## SAUSA300_0108 Antigen, 67 kDa in Staphylococcus aureus

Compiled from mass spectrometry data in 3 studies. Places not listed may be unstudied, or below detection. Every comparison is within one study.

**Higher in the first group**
cells of Staphylococcus aureus USA300 LAC grown in TSB | 6 h vs 3 h of growth | 1.8× (n=4)
cells of Staphylococcus aureus USA300 LAC grown in TSB | 16 h vs 3 h of growth | 3× (n=4)

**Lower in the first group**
Staphylococcus aureus USA300 LAC wild-type cells grown in TSB | 500 µM 2,2-dipyridyl (6 h) vs untreated | quantified only in untreated (n=3)
Staphylococcus aureus USA300 Lac (JE2) cells | 6 µM L15 (5 h) vs DMSO | 2.2× (n=4)

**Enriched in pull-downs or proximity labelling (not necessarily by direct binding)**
Staphylococcus aureus USA300 Lac (JE2) cells, UV-irradiated, biotin-clicked and streptavidin-enriched | 6 µM L15 probe vs DMSO | 2.3× (n=4)